**Salmo salar GSTP1 Glutathione S-transferase [B5XBZ2]**

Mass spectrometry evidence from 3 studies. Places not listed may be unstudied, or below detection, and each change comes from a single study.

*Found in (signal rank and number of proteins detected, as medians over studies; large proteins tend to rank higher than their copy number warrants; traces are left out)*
• telencephalon: rank 100 of 9700 (1 study)
• cerebellum: rank 190 of 9300 (1 study)
• pituitary gland: rank 200 of 9400 (1 study)
• medulla oblongata: rank 210 of 9100 (1 study)
• optic tectum: rank 280 of 9400 (1 study)
• skin mucus: rank 150 of 860 (1 study)
• foodcrust: rank 89 of 190 (1 study)